PC 17:1_16:1

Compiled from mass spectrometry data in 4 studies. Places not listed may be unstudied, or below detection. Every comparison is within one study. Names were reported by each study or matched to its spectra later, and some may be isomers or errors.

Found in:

- A375 cells (Homo sapiens): 1 study
- MIA PaCa-2 cells (Homo sapiens): 1 study
- RCC4 cells (Homo sapiens): 1 study
- bone marrow-derived macrophages (Mus musculus): 1 study

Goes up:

- LPS plus IFNγ vs untreated, in bone marrow-derived macrophages from mice: 4.9x (n=4)